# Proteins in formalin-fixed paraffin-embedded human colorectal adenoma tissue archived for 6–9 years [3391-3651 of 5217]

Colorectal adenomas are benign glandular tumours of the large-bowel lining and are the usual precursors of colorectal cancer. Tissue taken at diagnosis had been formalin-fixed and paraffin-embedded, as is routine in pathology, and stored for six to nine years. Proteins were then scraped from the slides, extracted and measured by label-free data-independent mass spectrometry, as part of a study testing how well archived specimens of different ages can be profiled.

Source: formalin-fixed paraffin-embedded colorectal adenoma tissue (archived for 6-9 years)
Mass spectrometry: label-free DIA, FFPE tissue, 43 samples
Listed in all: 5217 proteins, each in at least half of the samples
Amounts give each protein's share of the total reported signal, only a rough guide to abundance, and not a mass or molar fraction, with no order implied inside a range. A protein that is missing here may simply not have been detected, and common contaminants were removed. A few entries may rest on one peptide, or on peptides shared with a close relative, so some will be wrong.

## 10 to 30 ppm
ACOX3 (Peroxisomal acyl-coenzyme A oxidase 3) [O15254]
ACSL4 (Long-chain-fatty-acid--CoA ligase 4) [O60488]
ADGRE5 (Adhesion G protein-coupled receptor E5) [P48960]
ADPGK (ADP-dependent glucokinase) [Q9BRR6]
AEBP1 (Adipocyte enhancer-binding protein 1) [Q8IUX7]
AFG2B (ATPase family gene 2 protein homolog B) [Q9BVQ7]
ANK1 (Ankyrin-1) [P16157]
ANO10 (Anoctamin-10) [Q9NW15]
AP3M2 (AP-3 complex subunit mu-2) [P53677]
APC (Adenomatous polyposis coli protein) [P25054]
APOD (Apolipoprotein D) [P05090]
ARFGEF2 (Brefeldin A-inhibited guanine nucleotide-exchange protein 2) [Q9Y6D5]
ARID1A (AT-rich interactive domain-containing protein 1A) [O14497]
ARMC1 (Armadillo repeat-containing protein 1) [Q9NVT9]
ASCC2 (Activating signal cointegrator 1 complex subunit 2) [Q9H1I8]
ASMTL (Probable bifunctional dTTP/UTP pyrophosphatase/methyltransferase protein) [O95671]
ATL3 (Atlastin-3) [Q6DD88]
ATP6V0A1 (V-type proton ATPase 116 kDa subunit a 1) [Q93050]
B4GALT6 (Beta-1,4-galactosyltransferase 6) [Q9UBX8]
BAG5 (BAG family molecular chaperone regulator 5) [Q9UL15]
BET1L (BET1-like protein) [Q9NYM9]
BRIX1 (Ribosome biogenesis protein BRX1 homolog) [Q8TDN6]
BUD23 (18S rRNA (guanine-N(7))-methyltransferase) [O43709]
C1orf122 (Uncharacterized protein C1orf122) [Q6ZSJ8]
C2CD5 (C2 domain-containing protein 5) [Q86YS7]
CAMK2G (Calcium/calmodulin-dependent protein kinase type II subunit gamma) [Q13555]
CAMSAP3 (Calmodulin-regulated spectrin-associated protein 3) [Q9P1Y5]
CAVIN2 (Caveolae-associated protein 2) [O95810]
CBL (E3 ubiquitin-protein ligase CBL) [P22681]
CBR3 (Carbonyl reductase [NADPH] 3) [O75828]
CD14 (Monocyte differentiation antigen CD14) [P08571]
CD163 (Scavenger receptor cysteine-rich type 1 protein M130) [Q86VB7]
CDC42BPB (Serine/threonine-protein kinase MRCK beta) [Q9Y5S2]
CDC42EP1 (Cdc42 effector protein 1) [Q00587]
CDC42EP4 (Cdc42 effector protein 4) [Q9H3Q1]
CDK5RAP3 (CDK5 regulatory subunit-associated protein 3) [Q96JB5]
CDK9 (Cyclin-dependent kinase 9) [P50750]
CDX1 (Homeobox protein CDX-1) [P47902]
CENPV (Centromere protein V) [Q7Z7K6]
CFD (Complement factor D) [P00746]
CGREF1 (Cell growth regulator with EF hand domain protein 1) [Q99674]
CHCHD4 (Mitochondrial intermembrane space import and assembly protein 40) [Q8N4Q1]
CHGA (Chromogranin-A) [P10645]
CHPT1 (Cholinephosphotransferase 1) [Q8WUD6]
CIAO2A (Cytosolic iron-sulfur assembly component 2A) [Q9H5X1]
CMPK2 (UMP-CMP kinase 2, mitochondrial) [Q5EBM0]
COL7A1 (Collagen alpha-1(VII) chain) [Q02388]
COQ3 (Ubiquinone biosynthesis O-methyltransferase, mitochondrial) [Q9NZJ6]
CPSF3 (Cleavage and polyadenylation specificity factor subunit 3) [Q9UKF6]
CRAT (Carnitine O-acetyltransferase) [P43155]
CSNK2A2 (non-specific serine/threonine protein kinase) [H3BSA1]
DACH1 (Dachshund homolog 1) [Q9UI36]
DAPK3 (Death-associated protein kinase 3) [O43293]
DCAF7 (DDB1- and CUL4-associated factor 7) [P61962]
DDX50 (ATP-dependent RNA helicase DDX50) [Q9BQ39]
DDX52 (Probable ATP-dependent RNA helicase DDX52) [Q9Y2R4]
DFFA (DNA fragmentation factor subunit alpha) [O00273]
DHFR (Dihydrofolate reductase) [P00374]
DIAPH2 (Protein diaphanous homolog 2) [O60879]
DIP2B (Disco-interacting protein 2 homolog B) [Q9P265]
DIS3L2 (DIS3-like exonuclease 2) [Q8IYB7]
DMTN (Dematin) [Q08495]
DNAJC2 (DnaJ homolog subfamily C member 2) [Q99543]
DOCK6 (Dedicator of cytokinesis protein 6) [Q96HP0]
DPH2 (2-(3-amino-3-carboxypropyl)histidine synthase subunit 2) [Q9BQC3]
ECSIT (Evolutionarily conserved signaling intermediate in Toll pathway, mitochondrial) [Q9BQ95]
EDC4 (Enhancer of mRNA-decapping protein 4) [Q6P2E9]
EED (Polycomb protein EED) [O75530]
EEFSEC (Selenocysteine-specific elongation factor) [P57772]
EIF2B1 (Translation initiation factor eIF2B subunit alpha) [Q14232]
ELOVL1 (Very long chain fatty acid elongase 1) [Q9BW60]
EMC8 (ER membrane protein complex subunit 8) [O43402]
ENAH (Protein enabled homolog) [Q8N8S7]
ERAL1 (GTPase Era, mitochondrial) [O75616]
ERC1 (ELKS/Rab6-interacting/CAST family member 1) [Q8IUD2]
EXOC5 (Exocyst complex component 5) [O00471]
EXOC7 (Exocyst complex component 7) [Q9UPT5]
EXOSC5 (Exosome complex component RRP46) [Q9NQT4]
FAM177A1 (Protein FAM177A1) [Q8N128]
FAM98C (Protein FAM98C) [Q17RN3]
FHIT (Bis(5'-adenosyl)-triphosphatase) [P49789]
FMNL1 (Formin-like protein 1) [O95466]
FTSJ3 (pre-rRNA 2'-O-ribose RNA methyltransferase FTSJ3) [Q8IY81]
GABPA (GA-binding protein alpha chain) [Q06546]
GAL3ST2 (Galactose-3-O-sulfotransferase 2) [Q9H3Q3]
GALNT6 (Polypeptide N-acetylgalactosaminyltransferase 6) [Q8NCL4]
GATAD2B (Transcriptional repressor p66-beta) [Q8WXI9]
GCC1 (GRIP and coiled-coil domain-containing protein 1) [Q96CN9]
GCLC (Glutamate--cysteine ligase catalytic subunit) [P48506]
GEMIN5 (Gem-associated protein 5) [Q8TEQ6]
GGA1 (ADP-ribosylation factor-binding protein GGA1) [Q9UJY5]
GK (Glycerol kinase) [P32189]
GNAO1 (Guanine nucleotide-binding protein G(o) subunit alpha) [P09471]
GNL3 (Guanine nucleotide-binding protein-like 3) [Q9BVP2]
GPAA1 (GPI-anchor transamidase component GPAA1) [O43292]
GSTZ1 (Maleylacetoacetate isomerase) [A0A0C4DFM0]
GTF2A2 (Transcription initiation factor IIA subunit 2) [P52657]
GTF2B (Transcription initiation factor IIB) [Q00403]
hCG_1984214 (Small ribosomal subunit protein uS17m) [I3L0E3]
HDAC6 (Protein deacetylase HDAC6) [Q9UBN7]
HDHD2 (Haloacid dehalogenase-like hydrolase domain-containing protein 2) [Q9H0R4]
HLA-DPA1 (HLA class II histocompatibility antigen, DP alpha 1 chain) [P20036]
HNF4A (Hepatocyte nuclear factor 4-alpha) [P41235]
IGHV3-9/IGHV3-43D (Immunoglobulin heavy variable 3-9) [P01782]
IGHV5-51 (Immunoglobulin heavy variable 5-51) [A0A0C4DH38]
IPO9 (Importin-9) [Q96P70]
IRF3 (Interferon regulatory factor 3) [Q14653]
IRF6 (Interferon regulatory factor 6) [O14896]
ISCA2 (Iron-sulfur cluster assembly 2 homolog, mitochondrial) [Q86U28]
ITIH4 (Inter-alpha-trypsin inhibitor heavy chain H4) [Q14624]
KIAA2013 (Uncharacterized protein KIAA2013) [Q8IYS2]
KPNA2 (Importin subunit alpha-1) [P52292]
LACTB2 (Endoribonuclease LACTB2) [Q53H82]
LAMA3 (Laminin subunit alpha-3) [Q16787]
LAMB2 (Laminin subunit beta-2) [P55268]
LAMTOR3 (Ragulator complex protein LAMTOR3) [Q9UHA4]
LCP2 (Lymphocyte cytosolic protein 2) [Q13094]
LENG9 (Leukocyte receptor cluster member 9) [Q96B70]
LIMD1 (LIM domain-containing protein 1) [Q9UGP4]
MAIP1 (m-AAA protease-interacting protein 1, mitochondrial) [Q8WWC4]
MAN1B1 (Endoplasmic reticulum mannosyl-oligosaccharide 1,2-alpha-mannosidase) [Q9UKM7]
MCL1 (Induced myeloid leukemia cell differentiation protein Mcl-1) [Q07820]
METTL14 (N(6)-adenosine-methyltransferase non-catalytic subunit METTL14) [Q9HCE5]
MFAP1 (Microfibrillar-associated protein 1) [P55081]
MGMT (Methylated-DNA--protein-cysteine methyltransferase) [P16455]
MICAL3 ([F-actin]-monooxygenase MICAL3) [Q7RTP6]
MICOS10 (MICOS complex subunit MIC10) [Q5TGZ0]
MIER1 (Mesoderm induction early response protein 1) [Q8N108]
MKI67 (Proliferation marker protein Ki-67) [P46013]
MLPH (Melanophilin) [Q9BV36]
MMAA (Methylmalonic aciduria type A protein, mitochondrial) [Q8IVH4]
MRPL16 (Large ribosomal subunit protein uL16m) [Q9NX20]
MRPS15 (Small ribosomal subunit protein uS15m) [P82914]
MSRA (Mitochondrial peptide methionine sulfoxide reductase) [Q9UJ68]
MT-CYB (Cytochrome b) [P00156]
MTX2 (Metaxin-2) [O75431]
MYO5C (Unconventional myosin-Vc) [Q9NQX4]
MZT2B (Mitotic-spindle organizing protein 2B) [Q6NZ67]
NAA10 (N-alpha-acetyltransferase 10) [P41227]
NAA30 (N-alpha-acetyltransferase 30) [Q147X3]
NAGLU (Alpha-N-acetylglucosaminidase) [P54802]
NBEAL2 (Neurobeachin-like protein 2) [Q6ZNJ1]
NCK2 (Cytoplasmic protein NCK2) [O43639]
NDUFA11 (NADH dehydrogenase [ubiquinone] 1 alpha subcomplex subunit 11) [Q86Y39]
NDUFB7 (NADH dehydrogenase [ubiquinone] 1 beta subcomplex subunit 7) [P17568]
NEO1 (Neogenin) [Q92859]
NFKB1 (Nuclear factor NF-kappa-B p105 subunit) [P19838]
NGLY1 (Peptide-N(4)-(N-acetyl-beta-glucosaminyl)asparagine amidase) [Q96IV0]
NMNAT1 (Nicotinamide/nicotinic acid mononucleotide adenylyltransferase 1) [Q9HAN9]
NOL11 (Nucleolar protein 11) [Q9H8H0]
NOP16 (Nucleolar protein 16) [Q9Y3C1]
NT5C3A (Cytosolic 5'-nucleotidase 3A) [Q9H0P0]
NT5DC3 (5'-nucleotidase domain-containing protein 3) [Q86UY8]
NUDCD3 (NudC domain-containing protein 3) [Q8IVD9]
NUMA1 [A0A087WY61]
NUP188 (Nucleoporin NUP188) [Q5SRE5]
NUP37 (Nucleoporin Nup37) [Q8NFH4]
OTULIN (Ubiquitin thioesterase otulin) [Q96BN8]
PARS2 (Probable proline--tRNA ligase, mitochondrial) [Q7L3T8]
PBXIP1 (Pre-B-cell leukemia transcription factor-interacting protein 1) [Q96AQ6]
PDE4DIP (Myomegalin) [Q5VU43]
PHACTR4 (Phosphatase and actin regulator 4) [Q8IZ21]
PHRF1 (PHD and RING finger domain-containing protein 1) [Q9P1Y6]
PIGK (GPI-anchor transamidase) [Q92643]
PIP4K2A (Phosphatidylinositol 5-phosphate 4-kinase type-2 alpha) [P48426]
PLCH1 (1-phosphatidylinositol 4,5-bisphosphate phosphodiesterase eta-1) [Q4KWH8]
PNKD (Probable thioesterase PNKD) [Q8N490]
POLR2G (DNA-directed RNA polymerase II subunit RPB7) [P62487]
PPID (Peptidyl-prolyl cis-trans isomerase D) [Q08752]
PPP1R13L (RelA-associated inhibitor) [Q8WUF5]
PPP2R5E (Serine/threonine-protein phosphatase 2A 56 kDa regulatory subunit epsilon isoform) [Q16537]
PRKD2 (Serine/threonine-protein kinase D2) [Q9BZL6]
PROCR (Endothelial protein C receptor) [Q9UNN8]
PRTN3 (Myeloblastin) [P24158]
PSMG2 (Proteasome assembly chaperone 2) [Q969U7]
PTK2B (Protein-tyrosine kinase 2-beta) [Q14289]
PTK7 (Inactive tyrosine-protein kinase 7) [Q13308]
PTP4A1 (Protein tyrosine phosphatase type IVA 1) [Q93096]
PYCR3 (Pyrroline-5-carboxylate reductase 3) [Q53H96]
PYGL (Glycogen phosphorylase, liver form) [P06737]
RAB32 (Ras-related protein Rab-32) [Q13637]
RAB33B (Ras-related protein Rab-33B) [Q9H082]
RAB3GAP1 (Rab3 GTPase-activating protein catalytic subunit) [Q15042]
RAB8B (Ras-related protein Rab-8B) [Q92930]
RABGGTB (Geranylgeranyl transferase type-2 subunit beta) [P53611]
RCL1 (RNA 3'-terminal phosphate cyclase-like protein) [Q9Y2P8]
RCSD1 (CapZ-interacting protein) [Q6JBY9]
RGS10 (Regulator of G-protein signaling 10) [O43665]
RHPN2 (Rhophilin-2) [Q8IUC4]
RIOX2 (Ribosomal oxygenase 2) [Q8IUF8]
RNASEH2C (Ribonuclease H2 subunit C) [Q8TDP1]
RPP30 (Ribonuclease P protein subunit p30) [P78346]
RPUSD2 (Pseudouridylate synthase RPUSD2) [Q8IZ73]
SAP30BP (SAP30-binding protein) [Q9UHR5]
SCFD2 (Sec1 family domain-containing protein 2) [Q8WU76]
SDCBP2 (Syntenin-2) [Q9H190]
SEC24B (Protein transport protein Sec24B) [O95487]
SEH1L (Nucleoporin SEH1) [Q96EE3]
SEPTIN6 (Septin-6) [Q14141]
SERINC5 (Serine incorporator 5) [Q86VE9]
SH3PXD2B (SH3 and PX domain-containing protein 2B) [A1X283]
SIRT2 (NAD-dependent protein deacetylase sirtuin-2) [Q8IXJ6]
SLC1A4 (Neutral amino acid transporter A) [P43007]
SLC25A15 (Mitochondrial ornithine transporter 1) [Q9Y619]
SLC30A7 (Zinc transporter 7) [Q8NEW0]
SMAD2 (Mothers against decapentaplegic homolog 2) [Q15796]
SPIN1 (Spindlin-1) [Q9Y657]
SPON1 (Spondin-1) [Q9HCB6]
SPRYD7 (SPRY domain-containing protein 7) [Q5W111]
SRP54 (Signal recognition particle subunit SRP54) [P61011]
STK10 (Serine/threonine-protein kinase 10) [O94804]
STRN (Striatin) [O43815]
STXBP5 (Syntaxin-binding protein 5) [Q5T5C0]
TBC1D10B (TBC1 domain family member 10B) [Q4KMP7]
TBL3 (Transducin beta-like protein 3) [Q12788]
TCEA3 (Transcription elongation factor A protein 3) [O75764]
TERF2 (Telomeric repeat-binding factor 2) [Q15554]
TGFB1I1 (Transforming growth factor beta-1-induced transcript 1 protein) [O43294]
THOC2 (THO complex subunit 2) [Q8NI27]
THOP1 (Thimet oligopeptidase) [P52888]
TLE3 (Transducin-like enhancer protein 3) [Q04726]
TMC4 (Voltage-gated chloride channel TMC4) [Q7Z404]
TMEM214 (Transmembrane protein 214) [Q6NUQ4]
TNXB (Tenascin XB) [A0A140TA33]
TOLLIP (Toll-interacting protein) [Q9H0E2]
TOM1L1 (TOM1-like protein 1) [O75674]
TRIM3 (Tripartite motif-containing protein 3) [O75382]
TRIM47 (E3 ubiquitin-protein ligase TRIM47) [Q96LD4]
TSC22D1 (TSC22 domain family protein 1) [Q15714]
TSSC4 (U5 small nuclear ribonucleoprotein TSSC4) [Q9Y5U2]
TUBAL3 (Tubulin alpha chain-like 3) [A6NHL2]
UACA (Uveal autoantigen with coiled-coil domains and ankyrin repeats) [Q9BZF9]
UBE2J1 (Ubiquitin-conjugating enzyme E2 J1) [Q9Y385]
UBE2L6 (Ubiquitin/ISG15-conjugating enzyme E2 L6) [O14933]
USH1C (Harmonin) [Q9Y6N9]
USP39 (Ubiquitin carboxyl-terminal hydrolase 39) [Q53GS9]
USP47 (Ubiquitin carboxyl-terminal hydrolase 47) [Q96K76]
UTP6 (U3 small nucleolar RNA-associated protein 6 homolog) [Q9NYH9]
VCPIP1 (Deubiquitinating protein VCPIP1) [Q96JH7]
VPS28 (Vacuolar protein sorting-associated protein 28 homolog) [Q9UK41]
VPS37B (Vacuolar protein sorting-associated protein 37B) [Q9H9H4]
VPS45 (Vacuolar protein sorting-associated protein 45) [Q9NRW7]
VRK1 (Serine/threonine-protein kinase VRK1) [Q99986]
WASHC2C/WASHC2A (WASH complex subunit 2C) [Q9Y4E1]
WASHC4 (WASH complex subunit 4) [Q2M389]
WBP2 (WW domain-binding protein 2) [Q969T9]
WDR12 (Ribosome biogenesis protein WDR12) [Q9GZL7]
WNK2 (Serine/threonine-protein kinase WNK2) [Q9Y3S1]
WRNIP1 (ATPase WRNIP1) [Q96S55]
WWP2 (NEDD4-like E3 ubiquitin-protein ligase WWP2) [O00308]
XIAP (E3 ubiquitin-protein ligase XIAP) [P98170]
XPO4 (Exportin-4) [Q9C0E2]
XYLB (Xylulose kinase) [O75191]
XYLT1 (Xylosyltransferase 1) [Q86Y38]
YAP1 (Transcriptional coactivator YAP1) [P46937]
YKT6 (Synaptobrevin homolog YKT6) [O15498]
YLPM1 (YLP motif-containing protein 1) [P49750]
YME1L1 (ATP-dependent zinc metalloprotease YME1L1) [Q96TA2]
ZC3H4 (Zinc finger CCCH domain-containing protein 4) [Q9UPT8]
ZMYM4 (Zinc finger MYM-type protein 4) [Q5VZL5]
ZNF384 (Zinc finger protein 384) [Q8TF68]